Nup44A, Nucleoporin seh1 in Drosophila melanogaster

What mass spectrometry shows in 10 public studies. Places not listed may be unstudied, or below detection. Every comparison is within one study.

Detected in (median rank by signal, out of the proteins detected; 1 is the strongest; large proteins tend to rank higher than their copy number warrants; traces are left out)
* preblastoderm embryo extract — #760 of 2500 (1 study)
* prepupa — #1300 of 6900 (1 study)
* larva — #1600 of 5000 (1 study)
* S2R+ cells — #2400 of 4200 (1 study)
* head — #3000 of 5800 (2 studies, 2900 to 3100)

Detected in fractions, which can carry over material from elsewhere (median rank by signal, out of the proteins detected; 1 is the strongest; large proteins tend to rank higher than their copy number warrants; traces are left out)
* embryo, nuclear matrix — #62 of 1300 (1 study)
* embryo, nucleus — #260 of 3600 (1 study)
* L2-4 cells, chromatin — #940 of 3400 (1 study)

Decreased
* P. entomophila infection (16 h) vs uninfected, in dissected guts of adult male Drosophila melanogaster: 1.7× (n=5)

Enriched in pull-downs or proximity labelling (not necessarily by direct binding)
* active TurboID-Rab2 Q65L vs inactive TurboID-Rab2 S20N, in streptavidin pull-downs of biotinylated proteins from flies with pan-neuronal expression of TurboID-Rab2: 3.1× (n=4)